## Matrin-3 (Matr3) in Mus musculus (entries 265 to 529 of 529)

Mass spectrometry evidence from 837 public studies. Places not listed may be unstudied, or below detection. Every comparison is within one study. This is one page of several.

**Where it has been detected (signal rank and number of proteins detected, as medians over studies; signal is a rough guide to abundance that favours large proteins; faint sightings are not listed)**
abscess interface (Mus musculus with Staphylococcus aureus); rank 750 of 2200 (1 study)
liver-recruited macrophages; rank 1100 of 4600 (1 study)
heart; rank 1000 of 3900 (29 studies, middle half 710 to 1400)
colon; rank 950 of 3400 (11 studies, middle half 860 to 1200)
Paneth cells (Mus musculus with Salmonella enterica); rank 1100 of 4600 (1 study)
Paneth cells; rank 1100 of 4600 (1 study)
left atrium; rank 1200 of 5300 (2 studies, 1100 to 1300)
muscle; rank 990 of 3500 (1 study)
bone marrow-derived dendritic cells; rank 920 of 2900 (2 studies, 880 to 950)
aorta; rank 1100 of 4000 (4 studies, 930 to 1400)
pancreatic cancer organoids; rank 1200 of 5100 (1 study)
jejunum; rank 1300 of 5400 (3 studies, 1200 to 1600)
liver; rank 1200 of 4800 (87 studies, middle half 880 to 1500)
oocytes; rank 1200 of 4700 (2 studies, 670 to 1700)
RAW264.7 cells (Mus musculus with Streptococcus suis); rank 940 of 2800 (1 study)
skin; rank 930 of 2700 (3 studies, 540 to 960)
lung endothelial cells; rank 540 of 900 (1 study)
nucleus pulposus; rank 1200 of 4300 (1 study)
kidney cortex; rank 780 of 1700 (2 studies, 660 to 900)
morula; rank 1100 of 3500 (2 studies, 1000 to 1200)
large intestine; rank 1600 of 7300 (1 study)
ileum; rank 760 of 1600 (3 studies, 500 to 1000)
small intestine epithelium; rank 1200 of 4200 (2 studies, 930 to 1600)
heart endothelial cells; rank 560 of 820 (1 study)
cecal submucosal edema; rank 890 of 2100 (1 study)
embryo; rank 1500 of 5400 (2 studies, 250 to 2700)
blood myeloid cells; rank 1500 of 6000 (1 study)
aortic arch; rank 880 of 1900 (2 studies, 440 to 1300)
kidney (Mus musculus with Mouse kidney parvovirus); rank 920 of 2100 (1 study)
right ventricle; rank 1400 of 4800 (4 studies, 1000 to 3000)
8-cell embryo; rank 1300 of 3900 (2 studies, 1100 to 1500)
superior mesenteric artery; rank 1000 of 2400 (1 study)
brown adipose tissue; rank 1400 of 4600 (9 studies, middle half 960 to 1600)
subcutaneous adipose tissue; rank 1600 of 6200 (2 studies, 1500 to 1700)
visceral adipose tissue; rank 1700 of 6300 (2 studies, 1500 to 1800)
heart infarct border zone; rank 1100 of 2900 (1 study)
stomach; rank 1800 of 7700 (3 studies, 810 to 1900)
left ventricle; rank 1500 of 4700 (6 studies, 980 to 3200)
sciatic nerve; rank 1600 of 5500 (6 studies, 620 to 2100)
soleus muscle; rank 1500 of 4800 (5 studies, 1200 to 1800)
gonadal white adipocytes; rank 2000 of 7600 (1 study)
C2C12 myotubes; rank 1400 of 3700 (4 studies, 770 to 1800)
KP-1 cells; rank 1400 of 3600 (1 study)
small mesenteric artery; rank 750 of 1100 (1 study)
cardiomyocytes; rank 1700 of 5800 (2 studies, 870 to 2600)
skeletal muscle; rank 1400 of 3700 (12 studies, middle half 1200 to 1900)
tendon; rank 1100 of 2300 (1 study)
tibialis anterior muscle; rank 1300 of 3000 (1 study)
small intestine; rank 1900 of 6000 (2 studies, 1700 to 2000)
sperm; rank 1600 of 4200 (3 studies, 1300 to 2100)
subcutaneous white adipose tissue; rank 1900 of 6100 (3 studies, 1500 to 2200)
quadriceps muscle; rank 1400 of 3100 (3 studies, 1200 to 2100)
adipose tissue; rank 2000 of 6500 (1 study)
epididymal white adipose tissue; rank 1900 of 5500 (4 studies, 1200 to 2300)
gonadal adipose tissue; rank 2100 of 6400 (1 study)
C2C12 myoblasts; rank 1100 of 1700 (1 study)
bone marrow-derived macrophages (Mus musculus with Mycobacterium avium); rank 1200 of 2100 (1 study)
prostate; rank 1500 of 3100 (2 studies, 1400 to 1600)
blood plasma; rank 1400 of 2400 (1 study)
full-grown oocytes; rank 1600 of 3200 (2 studies, 1300 to 1900)
late 2-cell embryo; rank 2100 of 5200 (2 studies, 2000 to 2100)
gastrocnemius muscle; rank 2000 of 4100 (3 studies, 1700 to 2000)
rectus femoris muscle; rank 1600 of 2700 (1 study)
oocytes and preimplantation embryos; rank 1600 of 2600 (1 study)
late 1-cell embryo; rank 2400 of 5200 (2 studies, 2300 to 2500)
MII oocytes; rank 2400 of 5200 (2 studies, 2300 to 2500)
peripheral nerve; rank 2000 of 2900 (1 study)
KPK cells; rank 2300 of 3700 (1 study)
GT1-7 cells; rank 2600 of 3700 (1 study)
hippocampal graft (Homo sapiens with Mus musculus); rank 3800 of 7600 (1 study)

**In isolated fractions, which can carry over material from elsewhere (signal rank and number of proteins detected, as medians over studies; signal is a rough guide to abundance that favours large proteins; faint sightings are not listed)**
brain, nucleus; rank 3 of 1600 (2 studies)
brain, pericentric heterochromatin; rank 14 of 2800 (1 study)
liver, nucleus; rank 14 of 2800 (1 study)
pachytene/diplotene/diakinesis spermatocytes, chromatin; rank 24 of 2000 (1 study)
early differentiated embryonic stem cells, chromatin; rank 41 of 4200 (1 study)
embryonic stem cells, chromatin; rank 45 of 3400 (6 studies, 34 to 100)
liver, pericentric heterochromatin; rank 36 of 2100 (1 study)
epiblast stem cells, chromatin; rank 56 of 4000 (1 study)
embryonic stem cells, nucleus; rank 58 of 4200 (3 studies, 53 to 160)
embryonic stem cells, nuclear extract; rank 52 of 3200 (2 studies, 49 to 54)
leptotene/zygotene spermatocytes, chromatin; rank 37 of 1700 (1 study)
iKras PDAC cells, RNA-bound proteins (OOPS interface); rank 49 of 2200 (1 study)
forebrain excitatory neurons, nucleus; rank 49 of 2100 (1 study)
C2C12 cells, nucleus; rank 87 of 5800 (1 study)
embryonic fibroblasts, chromatin gradient fraction 5; rank 32 of 570 (1 study)
pluripotent stem cells, chromatin; rank 110 of 5600 (1 study)
retina outer nuclear layer, outer nuclear layer; rank 90 of 3200 (1 study)
brain, ribosomes; rank 39 of 340 (1 study)
Engelbreth-Holm-Swarm sarcoma, extracellular matrix; rank 87 of 1600 (1 study)
spinal cord, insoluble fraction; rank 140 of 3800 (1 study)
retina, membranes; rank 140 of 2600 (2 studies, 69 to 220)
cortical neuron soma, soma; rank 260 of 5800 (1 study)
spleen, integral membranes; rank 170 of 2200 (1 study)
Neuro-2a cells, insoluble fraction; rank 110 of 800 (1 study)
pancreas, soluble fraction; rank 240 of 4000 (1 study)
brain, RNA-bound proteins (XRNAX); rank 110 of 670 (1 study)
embryonic fibroblasts, chromatin gradient fraction 2; rank 210 of 1900 (1 study)
liver, extracellular matrix; rank 260 of 2800 (1 study)
liver, nuclear extract; rank 400 of 6500 (1 study)
mesothelial cells, membranes; rank 410 of 6000 (1 study)
Matrigel, extracellular matrix; rank 120 of 460 (1 study)
cerebral cortex, synaptoneurosomes; rank 510 of 8600 (1 study)
kidney, nuclear extract; rank 470 of 7200 (1 study)
small intestinal epithelial cells, membranes; rank 450 of 6400 (1 study)
cortical cultures, culture medium (Mus musculus with Human alphaherpesvirus 1); rank 300 of 2600 (1 study)
bone marrow, membranes; rank 560 of 8500 (1 study)
cortical cultures, culture medium; rank 310 of 2500 (1 study)
hepatic stellate cells, membranes; rank 390 of 3900 (1 study)
embryonic stem cells, mitotic chromosomes; rank 350 of 3100 (1 study)
testis, 80S ribosomes; rank 260 of 1400 (1 study)
stem cells, chromatin; rank 490 of 4300 (1 study)
embryonic fibroblasts, chromatin gradient fraction 4; rank 330 of 1900 (1 study)
heart, membranes; rank 540 of 4900 (1 study)
brain, synaptoneurosomes; rank 510 of 4300 (1 study)
embryonic stem cells, cytosol; rank 460 of 3300 (1 study)
cerebral cortex, synaptic fraction; rank 330 of 1700 (1 study)
bone marrow-derived dendritic cells, phagosomes; rank 390 of 2300 (1 study)
cerebral cortex, cytosol; rank 760 of 8200 (1 study)
J774 macrophages, light membranes; rank 480 of 3100 (1 study)
lung, nuclear extract; rank 780 of 7400 (1 study)
RAW264.7 cells, phagosomes; rank 490 of 2800 (1 study)
kidney, extracted fraction; rank 440 of 2300 (1 study)
MH-S cells, extracellular vesicles; rank 640 of 4300 (1 study)
brown adipose tissue, mitochondria; rank 670 of 4300 (1 study)
SCLC cells, extracellular vesicles; rank 490 of 2300 (1 study)
heart, decellularized extracellular matrix; rank 530 of 2600 (1 study)
frontal cortex, synaptosomes; rank 650 of 3000 (1 study)
iKras PDAC cells, OOPS organic phase; rank 610 of 2600 (1 study)
gonadal white adipocytes, culture medium; rank 1000 of 6900 (1 study)
cerebellum, synaptic membranes; rank 670 of 3000 (1 study)
hippocampus, cytosol; rank 1100 of 7800 (1 study)
liver, post-nuclear supernatant; rank 760 of 3800 (1 study)
bone marrow neutrophils, neutrophil extracellular traps; rank 850 of 4600 (1 study)
heart left ventricle, soluble fraction; rank 770 of 3800 (1 study)
dental epithelium, nucleus; rank 560 of 2000 (1 study)
brain, membranes; rank 770 of 3700 (2 studies, 470 to 1100)
retina photoreceptor segments, photoreceptor segments; rank 710 of 3000 (1 study)
induced regulatory T cells, cell surface; rank 630 of 2400 (1 study)
cortical neurons, membranes; rank 580 of 1900 (1 study)
brain microvessels, microvascular fragments; rank 1300 of 9100 (1 study)
dermal microvascular endothelial cells, extracellular vesicles; rank 940 of 3300 (1 study)
bone marrow neutrophils, neutrophil extracellular traps (Mus musculus with SFTS virus); rank 1100 of 4200 (1 study)
cancer-associated fibroblasts, culture medium; rank 970 of 3400 (1 study)
cerebral cortex, synaptosomes; rank 1600 of 8100 (1 study)
small intestinal epithelial cells, cytosol; rank 1500 of 4900 (1 study)
bone marrow, cytoplasm; rank 1900 of 7300 (1 study)
hippocampus, synaptosomes; rank 2300 of 8100 (1 study)

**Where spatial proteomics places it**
nucleus; liver, RAW264.7 cells

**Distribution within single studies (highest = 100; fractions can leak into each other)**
blastocyst 100, morula 19
brain 100, liver 45, kidney 45
thymus 100, spleen 100, lung 28, kidney 4
blastocyst 100, morula 35, 8-cell embryo 24, late 2-cell embryo 15, down to MII oocytes 12
microglia 100, BV-2 cells 22, cultured microglia 19
brain 100, liver 40, kidney 39
cortical neurons nucleus 100, cortical oligodendrocytes nucleus 29, cortical microglia nucleus 10
brain 100, spleen 49, liver 42, large intestine 41, down to small intestine 27
dorsal root ganglion 100, dorsal spinal cord 92, paw skin 64, sciatic nerve 38
fractions of neural stem cells: nucleus 100, whole 26, cytosol 11
fractions of 4T1 cells: small extracellular vesicles 100, blebbisomes 63, large extracellular vesicles 60, 2800 g pellet 42

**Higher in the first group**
8-cell embryo vs 4-cell embryo [mouse oocytes and preimplantation embryos]: 1.7× (n=3)
trametinib plus nintedanib (3 days) vs untreated [secreted proteins in concentrated culture supernatant of mouse 9091 pancreatic cancer cells]: 2.9× (n=3)
trametinib plus nintedanib (7 days) vs untreated [secreted proteins in concentrated culture supernatant of mouse 9091 pancreatic cancer cells]: 3.3× (n=3)
blastocyst vs full-grown oocyte [blastocysts from C57BL/6J female x PWK/PhJ male mice, cultured in vitro from 8-cell embryos vs full-grown oocytes of C57BL/6J female mice]: 11× (n=2)
neonatal vs normal-hearing adult [cochleae of male BALB/c mice vs cochleae of adult male BALB/c mice]: 2.5× (n=3)
DSS colitis day 80 vs healthy [decellularized extracellular matrix of colon from mice]: 1.6× (n=5)
wild-type C. rodentium-attached cells (6 dpi) vs uninfected [EpCAM+ colonic epithelial cells sorted from distal colon of C57BL/6 mice]: 1.6× (n=3)
CRM12 C. rodentium-attached cells (6 dpi) vs uninfected [EpCAM+ colonic epithelial cells sorted from distal colon of C57BL/6 mice]: 1.4× (n=3)
CYLD-deficient vs wild-type, day 3 of reprogramming [mouse embryonic fibroblasts and early iPSC colonies during reprogramming with Yamanaka factors]: 1.7× (n=3)
CYLD-deficient vs wild-type, day 4 of reprogramming [mouse embryonic fibroblasts and early iPSC colonies during reprogramming with Yamanaka factors]: 1.9× (n=3)
8 weeks high-fat diet vs 8 weeks regular chow [epididymal visceral white adipose tissue of mice]: 2.4× (n=5)
4 weeks high-fat diet then 4 weeks chow vs 8 weeks regular chow [epididymal visceral white adipose tissue of mice]: 2× (n=5)
unilateral ureteral obstruction vs sham operation [kidney of adult mice]: 2.2× (n=5)
4T1 tumor-bearing sham-irradiated vs non-tumor-bearing control [lungs of adult female Balb/c mice]: 2.1× (n=4)
osmotic stress (sucrose 450 mosm/L, 24 h) vs control medium, both mock transfected [mouse embryonic fibroblast (MEF) cells]: 1.8× (n=5)
osmotic stress (sucrose 450 mosm/L, 24 h) vs control medium, both Bpgm knockdown [mouse embryonic fibroblast (MEF) cells]: 1.7× (n=5)
4F mini-oocytes (day 21) vs in vivo fully grown oocytes [oocyte-like cells (mini-oocytes) induced in culture from mouse embryonic stem cells vs fully grown oocytes collected from ovaries of mice]: 7.7× (n=3)
8F mini-oocytes (day 21) vs in vivo fully grown oocytes [oocyte-like cells (mini-oocytes) induced in culture from mouse embryonic stem cells vs fully grown oocytes collected from ovaries of mice]: 5× (n=3)
24 h 2D culture of primary hepatocytes vs whole liver [primary hepatocytes isolated from liver of adult male C57BL/6NTac mice and 2D-cultured vs liver of adult male C57BL/6NTac mice]: 1.6× (n=8)

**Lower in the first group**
low-quality vs standard-quality feeder layer, medium at 16 h [conditioned medium of lethally irradiated mouse 3T3-J2 fibroblast feeder cells]: quantified only in SQ 16 h (n=3)
Compound 27 Elovl1 inhibitor (7 days) vs vehicle [membrane fraction of bone marrow cells from INR leukemic mice co-cultured with bone marrow endothelial cells]: 2.8× (n=3)
amyloid plaques of APPPS1-21 mice vs regions of non-transgenic littermates [laser-microdissected brain tissue regions of mice]: 1.7× (n=6)
4 weeks vs 1 week of age [brain of C57BL/6J mice]: 1.5× (n=9)
sorafenib vs DMSO [C2C12 mouse myotubes]: 1.6× (n=3)
day 4 neutrophils vs day 0 progenitors, control cells [neutrophils differentiated from mouse Hoxb8 cells for 4 days vs mouse Hoxb8 cell-derived progenitors, before differentiation]: 1.8× (n=3)
high-fat diet-induced obesity vs chow-fed control [inguinal white adipose tissue of adult male C57BL/6J mice]: 1.6× (n=5)
differentiated enterocyte-like state (Wnt inhibition with IWP-2) vs crypt-like state (Wnt stimulation with CHIR99021) [mini-gut organoids grown from mouse Lgr5+ intestinal stem cells in Matrigel]: 1.5× (n=3)
differentiated (Wnt inhibition, IWP-2) vs crypt-like (Wnt stimulation, CHIR99021) [mini-gut organoids grown in Matrigel from mouse Lgr5+ intestinal stem cells]: 1.5× (n=3)
4 weeks vs 1 week of age [kidney of C57BL/6J mice]: 1.7× (n=10)
IgE and IL-4 vs untreated [cultured primary mouse mast cells]: 1.8× (n=4)
IgE, IL-4 and IL-33 vs untreated [cultured primary mouse mast cells]: 1.6× (n=4)
postnatal day 15 vs day 10 [oocytes isolated from mouse ovaries]: 4.2× (n=6)
postnatal day 21 vs day 15 [oocytes isolated from mouse ovaries]: 1.9× (n=6)

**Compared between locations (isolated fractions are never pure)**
amyloid plaques vs adjacent tissue, in APPPS1-21 mice [laser-microdissected brain tissue regions of mice]: 1.8× lower (n=6)
cerebellum vs hippocampus, males [Mus musculus synaptic membranes]: 2.4× higher (n=4)
GFP-positive interneurons vs GFP-negative cells, both from sham mice [Mus musculus]: 2× higher (n=6)
GFP-positive interneurons vs GFP-negative cells, both sham [Mus musculus]: 1.6× higher (n=6)
oligodendrocyte nuclei vs neuronal nuclei [Mus musculus nucleus]: 3.2× lower (n=4)
dentate gyrus granule cells vs CA pyramidal cells [Mus musculus]: 1.9× higher (n=2)
nuclear extract vs cytosolic fraction [fractions of E14 mouse embryonic stem cells]: 5× higher (n=2)
heart vs skeletal muscle [Mus musculus]: 2× lower (n=4)
kidney vs brain [Mus musculus]: 2.3× lower (n=2)
kidney vs brain [Mus musculus]: 2.6× lower (n=2)
liver vs brain [Mus musculus]: 2.2× lower (n=2)
liver vs brain [Mus musculus]: 2.5× lower (n=2)
lung vs kidney [Mus musculus]: 5× higher (n=3)
lung vs liver, ZT7 [Mus musculus nuclear extract]: 2.8× lower (n=3)
nucleus vs whole cell input [mouse neural stem cells]: 3.9× higher (n=4)
nucleus vs cytosol [mouse neural stem cells]: 8.2× higher (n=4)
outer nuclear layer vs photoreceptor segments, in control mice [Mus musculus]: 11× higher (n=6)
TIS vs parental cell lysate [Mus musculus T-cell blasts]: 31× lower (n=3)
exosomes vs parental cell lysate [Mus musculus T-cell blasts]: 2.7× lower (n=3)
TIS vs parental cell lysate [Mus musculus T-cell blasts]: 3.8× lower (n=3)
exosomes vs parental cell lysate [Mus musculus T-cell blasts]: 8.1× lower (n=3)

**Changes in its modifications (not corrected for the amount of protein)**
S14 phosphorylation (Q8K310): JAK2 V617F vs wild-type JAK2, both untreated [mouse Ba/F3 pro-B cells expressing JAK2]: quantified only in WT untreated (n=4)
S14 phosphorylation (Q8K310): TrkC D240A;D242A knock-in vs wild type [cortex of 4-6 week-old mice]: 1.5× lower (n=4)
S14 phosphorylation (Q8K310): pilocarpine-induced status epilepticus vs mock treatment, both 4 h after, diazepam given to both [hippocampus of adult male C57BL/6N mice]: 1.7× higher (n=4)
S188 phosphorylation (Q8K310): insulin stimulation vs no insulin, both untreated [3T3-L1 adipocytes differentiated in culture from fibroblasts]: 4.2× higher (n=4)
S188 phosphorylation (Q8K310): LY2090314 (100 nM, 20 min) vs DMSO [mouse 3T3-L1 adipocytes differentiated in culture]: 1.6× higher (n=4)
S188 phosphorylation (Q8K310): insulin (100 nM, 10 min) vs no insulin, in control cells [mouse 3T3-L1 adipocytes differentiated in culture]: 5× higher (n=6)
S188 phosphorylation (Q8K310): insulin (100 nM, 10 min) vs no insulin, in dexamethasone-treated cells [mouse 3T3-L1 adipocytes differentiated in culture]: 3× higher (n=4)
S188 phosphorylation (Q8K310): insulin (100 nM, 10 min) vs no insulin, in TNF-treated cells [mouse 3T3-L1 adipocytes differentiated in culture]: 3.4× higher (n=4); this study has 4 more such comparisons
S188 phosphorylation (Q8K310): JAK2 V617F vs wild-type JAK2, both untreated [mouse Ba/F3 pro-B cells expressing JAK2]: 2.5× lower (n=4)
S188 phosphorylation (Q8K310): ruxolitinib and EPO vs EPO alone, wild-type JAK2 [mouse Ba/F3 pro-B cells expressing JAK2]: 2.7× lower (n=4)
S188 phosphorylation (Q8K310): TrkC D240A;D242A knock-in vs wild type [cortex of 4-6 week-old mice]: 1.3× lower (n=4)
S188 phosphorylation (Q8K310): HBSS starvation (1 h) vs fed DMEM, in ULK1-re-expressing cells [ULK1/ULK2 double knockout mouse embryonic fibroblasts]: 1.6× lower (n=5)
S188 phosphorylation (Q8K310): 5 min of epiblast-like cell induction vs untreated [mouse embryonic stem cells (E14TG2a) differentiated towards epiblast-like cells]: 3.4× higher (n=4)
S188 phosphorylation (Q8K310): 30 min of epiblast-like cell induction vs untreated [mouse embryonic stem cells (E14TG2a) differentiated towards epiblast-like cells]: 3.3× higher (n=4)
S188 phosphorylation (Q8K310): 1 h of epiblast-like cell induction vs untreated [mouse embryonic stem cells (E14TG2a) differentiated towards epiblast-like cells]: 2.9× higher (n=4)
S188 phosphorylation (Q8K310): enalapril and metoprolol vs saline, in sham-operated mice [left ventricle tissue of adult mice]: 3.1× lower (n=6)
S188 phosphorylation (Q8K310): pilocarpine-induced status epilepticus vs mock treatment, both 4 h after, diazepam given to both [hippocampus of adult male C57BL/6N mice]: 1.4× higher (n=4)
S188 phosphorylation (Q8K310): pilocarpine-induced status epilepticus vs mock treatment, 4 h, both given diazepam [hippocampus of adult male C57BL/6N mice]: 2.2× higher (n=4)
S188 phosphorylation (Q8K310): AgRP neuron-activating transgene vs control genotype, both with intact Npy, 4 h stimulation [liver of mice]: 3.7× higher (n=6)
S195 phosphorylation (Q8K310): insulin (100 nM, 10 min) vs no insulin, in control cells [mouse 3T3-L1 adipocytes differentiated in culture]: 3.7× higher (n=6)
S195 phosphorylation (Q8K310): insulin (100 nM, 10 min) vs no insulin, in TNF-treated cells [mouse 3T3-L1 adipocytes differentiated in culture]: 2.2× higher (n=4)
S195 phosphorylation (Q8K310): insulin (100 nM, 10 min) vs no insulin, in MPQ-treated cells [mouse 3T3-L1 adipocytes differentiated in culture]: 3.8× higher (n=4)
S195 phosphorylation (Q8K310): insulin (100 nM, 10 min) vs no insulin, in antimycin A-treated cells [mouse 3T3-L1 adipocytes differentiated in culture]: 2.3× higher (n=4); this study has 2 more such comparisons
S195 phosphorylation (Q8K310): pilocarpine-induced status epilepticus vs mock treatment, both 4 h after, diazepam given to both [hippocampus of adult male C57BL/6N mice]: 1.3× higher (n=4)
S206 phosphorylation (Q8K310): quizartinib (24 h) vs untreated [mouse Ba/F3 cells expressing FLT3-ITD with the insertion in the juxtamembrane domain]: 1.7× higher (n=4)
S206 phosphorylation (Q8K310): HBSS starvation (1 h) vs fed DMEM, in ULK1-re-expressing cells [ULK1/ULK2 double knockout mouse embryonic fibroblasts]: 1.7× higher (n=5)
S206 phosphorylation (UID37898): 1 Gy X-rays vs unirradiated, 5 min after irradiation [mouse IB10 embryonic stem cells]: 2.6× higher (n=6)
S206 phosphorylation (UID37898): 0.1 Gy X-rays vs unirradiated, 24 h after irradiation [mouse IB10 embryonic stem cells]: 1.9× higher (n=6)
S208 phosphorylation (Q8K310): chronic insulin vs untreated, both insulin-stimulated [mouse 3T3-L1 adipocytes differentiated in culture]: 1.7× lower (n=4)
S533 phosphorylation (Q8K310): TNF vs untreated, both unstimulated [mouse 3T3-L1 adipocytes differentiated in culture]: 2.4× higher (n=4)
S533 phosphorylation (Q8K310): pilocarpine-induced status epilepticus vs mock treatment, both 4 h after, diazepam given to both [hippocampus of adult male C57BL/6N mice]: 2.2× higher (n=4)
S596 phosphorylation (Q8K310): pilocarpine-induced status epilepticus vs mock treatment, both 4 h after, diazepam given to both [hippocampus of adult male C57BL/6N mice]: 1.4× higher (n=4)
S598 phosphorylation (Q8K310): JAK2 V617F vs wild-type JAK2, both untreated [mouse Ba/F3 pro-B cells expressing JAK2]: 2× lower (n=4)
S598 phosphorylation (Q8K310): EPO vs untreated, wild-type JAK2 [mouse Ba/F3 pro-B cells expressing JAK2]: 1.9× lower (n=4)
S604 phosphorylation (Q8K310): JAK2 V617F vs wild-type JAK2, both untreated [mouse Ba/F3 pro-B cells expressing JAK2]: 1.7× lower (n=4)
S604 phosphorylation (Q8K310): EPO vs untreated, wild-type JAK2 [mouse Ba/F3 pro-B cells expressing JAK2]: 2.2× lower (n=4)
S630 phosphorylation (Q8K310): JAK2 V617F vs wild-type JAK2, both untreated [mouse Ba/F3 pro-B cells expressing JAK2]: 3.1× lower (n=4)
S630 phosphorylation (Q8K310): EPO vs untreated, wild-type JAK2 [mouse Ba/F3 pro-B cells expressing JAK2]: 1.7× lower (n=4)
S9 phosphorylation (Q8K310): TNF vs untreated, both insulin-stimulated [mouse 3T3-L1 adipocytes differentiated in culture]: 2.5× higher (n=4)
S9 phosphorylation (Q8K310): TNF vs untreated, both unstimulated [mouse 3T3-L1 adipocytes differentiated in culture]: 2.6× higher (n=4)
S9 phosphorylation (Q8K310): 32 °C vs 37 °C, both in 350 mOsm/l medium [quiescent primary lung fibroblasts from mice, grown to confluence in culture]: 1.9× lower (n=2)
T150 phosphorylation (Q8K310): high KCl (56 mM, 5 min) vs low KCl (5.6 mM, 5 min) [cultured hippocampal neurons from mouse embryos (DIV21)]: 1.9× higher (n=4)
T150 phosphorylation (Q8K310): pilocarpine-induced status epilepticus vs mock treatment, both 4 h after, diazepam given to both [hippocampus of adult male C57BL/6N mice]: 1.4× higher (n=4)
T150 phosphorylation (Q8K310): pilocarpine-induced status epilepticus vs mock treatment, both 24 h after, diazepam given to both [hippocampus of adult male C57BL/6N mice]: 1.3× lower (n=4)
T150 phosphorylation (Q8K310): pilocarpine-induced status epilepticus vs mock treatment, 4 h, both given diazepam [hippocampus of adult male C57BL/6N mice]: 5× higher (n=4)
T740 phosphorylation (Q8K310): quizartinib (24 h) vs untreated [mouse Ba/F3 cells expressing FLT3-ITD with the insertion in the juxtamembrane domain]: 2× higher (n=4)
T740 phosphorylation (Q8K310): HBSS starvation (1 h) vs fed DMEM, in ULK1-re-expressing cells [ULK1/ULK2 double knockout mouse embryonic fibroblasts]: 1.6× higher (n=5)
Y597 phosphorylation (Q8K310): JAK2 V617F vs wild-type JAK2, both untreated [mouse Ba/F3 pro-B cells expressing JAK2]: 4.1× lower (n=4)
Y597 phosphorylation (Q8K310): EPO vs untreated, wild-type JAK2 [mouse Ba/F3 pro-B cells expressing JAK2]: 3.8× lower (n=4)
Y597 phosphorylation (Q8K310): pilocarpine-induced status epilepticus vs mock treatment, both 4 h after, diazepam given to both [hippocampus of adult male C57BL/6N mice]: 2.4× higher (n=4)
Y597 phosphorylation (Q8K310): pilocarpine-induced status epilepticus vs mock treatment, both 24 h after, diazepam given to both [hippocampus of adult male C57BL/6N mice]: 2× higher (n=4)
Y597 phosphorylation (Q8K310): 450 mOsm/l medium vs 350 mOsm/l control, both at 37 °C [quiescent primary lung fibroblasts from mice, grown to confluence in culture]: 1.3× lower (n=2)